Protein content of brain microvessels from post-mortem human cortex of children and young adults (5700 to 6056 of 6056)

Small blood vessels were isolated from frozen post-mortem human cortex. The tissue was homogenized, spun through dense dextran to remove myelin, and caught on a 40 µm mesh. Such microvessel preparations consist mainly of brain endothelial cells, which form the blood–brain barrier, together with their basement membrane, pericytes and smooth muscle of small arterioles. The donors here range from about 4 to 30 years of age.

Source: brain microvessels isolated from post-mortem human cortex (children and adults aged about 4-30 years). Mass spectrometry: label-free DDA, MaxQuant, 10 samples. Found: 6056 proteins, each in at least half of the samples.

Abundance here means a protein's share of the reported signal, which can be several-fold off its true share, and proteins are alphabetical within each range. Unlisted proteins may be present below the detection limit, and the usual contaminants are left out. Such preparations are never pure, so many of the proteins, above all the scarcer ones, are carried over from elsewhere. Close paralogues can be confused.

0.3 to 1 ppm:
ABL2
ADCY9
ADGRB1
ADGRB2
AKAP10
ANKRD17
APC
ATXN1
BAIAP3
BRF1
BTBD8
C7
CACNA2D3
CALB2
CAMKK1
CC2D1B
CCDC177
CCDC186
CCM2L
CETN3
CHD1L
CLEC2B
CLN3
CNST
CNTNAP3/CNTNAP3B
CNTNAP5
CTNNAL1
CTSH
CUL4A
CYTH4
DCP1B
DDX28
DENND2A
DEPDC5
DGKI
DHX8
DPEP2
DPY19L3
ECSIT
EFNB1
EIF2AK4
ELP4
ENDOG
ENOPH1
EVI5
EXOSC7
FAR1
FARS2
FAT4
FBXO27
FCHSD2
FEZ1
FGD4
FKBP7
FLAD1
FLRT2
FMN2
FOXO1
FOXRED1
GABARAPL2
GALC
GALNT11
GFPT1
GLE1
GLT8D2
GNL2
GNS
GPATCH8
GRAMD4
GRIN2A
GRPEL1
GTF2E1
GTF2H2C/GTF2H2
GTPBP3
HAUS5
HEATR6
HHAT
HMBOX1
IGF2BP3
IGHMBP2
IL1RAPL1
ILKAP
INPP5B
INTS13
INTS2
ISOC1
KATNAL1
KCNQ2
KDM2B
KIAA1549
KIF16B
KIRREL1
KRIT1
L2HGDH
LDLR
LIMK1
LMBR1
LTA4H
LYSMD1
MAD1L1
MAGED1
MAGI3
MAK16
MAN1C1
MANBAL
MAP3K7
MARK4
MAU2
MCAT
MED29
MED30
MED4
MMAB
MOXD1
MRPL10
MRPL34
MRPS23
MTHFD1L
MTM1
MTMR11
MTR
MYL3
NAAA
NAB1
NCF4
NCKAP1L
NDUFAF6
NEO1
NEU1
NFATC2IP
NGDN
NHLRC2
NKD1
NPDC1
NPL
NPR2
NRBF2
NTNG2
NUBP1
OLFM2
OSBPL10
PAIP2
PANX1
PATL1
PDCD7
PFAS
PHKA2
PIGQ
PIK3CD
PITPNC1
PMPCA
POLR3D
PPP2R5A
PROM1
PTPN13
PYGL
RANBP3
RARS2
RASA3
RB1
RBL2
RHBDD3
RMC1
RSRC1
SACS
SECISBP2L
SERPIND1
SETD1B
SETMAR
SEZ6L2
SGSM2
SIDT2
SLC1A5
SLC25A29
SLC33A1
SLC35F2
SLC38A1
SMAD6
SMARCA4
SNX13
SORCS2
SOX17
SPAST
SPPL2B
SPRYD7
SUZ12
SYT3
TASOR
TBC1D2
TBC1D9
TBX18
TBX2
TDRD7
THG1L
TIAM2
TMEM87B
TOX4
TRAF7
TRIL
TYRO3
UBR2
UBXN2B
UPB1
URGCP
USP13
USP18
USP19
USP34
USP46
VPS13B
WAPL
WASH3P/WASH2P/WASH6P/…
WDR12
WDR3
YRDC
ZC3H7A
ZDHHC17
ZEB2
ZNF592
ZNF598

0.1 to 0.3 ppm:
ABCC1
ABCD2
ANKRD50
AP4B1
APPBP2
BBS9
BLOC1S1
BLTP3A
BPTF
CACTIN
CARS2
CBX8
CDC40
CDK13
CFLAR
CNK3/IPCEF1
CPEB4
DDX51
DDX56
DFFA
DGKG
DHCR24
DIDO1
DIPK1A
DIPK1B
DOLK
EFCC1
ELFN1
ERBB4
ERGIC2
EXOC3L2
FAHD2A
FASTKD1
FKRP
FNBP4
GARRE1
GCAT
GJA5
GMEB1
GNAL
GOLPH3L
GPKOW
GRIK2
GRM7
GTF2F1
IRF6
ITGAL
JAKMIP1
KBTBD6/KBTBD7
KLHL11
KMT2A
LIG4
LRRC8B
LRRK2
LTBP2
MAP3K4
MFSD3
MMP15
MMP17
MYO19
N4BP1
NAALAD2
NAF1
NDUFAF7
NECAB1
NEPRO
NOL4/NOL4L
NOTCH2
NRDE2
NSMCE3
OLFM3
OVCA2
PCDH19
PCDHGB7
PCF11
PHOSPHO1
PNMA2
POLD1
POLR1A
POLR1B
POLR3B
PPP1R16B
PPP4R3B
PRKD3
PRR5L
PTPN2
PUM3
RCE1
RETREG1
RNF25
RPP30
RTN4IP1
RWDD1
SCAF1
SEMA4A
SEMA7A
SENP7
SENP8
SIN3B
SLC15A3
SMARCAL1
SMG5
SNUPN
SNX14
SPATA2L
STMN1
SULF1
TAF1
TAF4
TAX1BP1
TMEM160
TRPC3
TSKU
TTC27
TTC38
UBASH3B
UPF3B
VARS2
WDFY4
ZBED1
ZNF512B

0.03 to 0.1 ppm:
CCDC141
CHSY1
CLYBL
DHX57
EDEM3
GAREM1
HACL1
KCNC3
MAPK12
MIEF1
NVL
PLEKHM2
SLC25A14
ZNF24

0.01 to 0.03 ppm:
ELP5
VAV2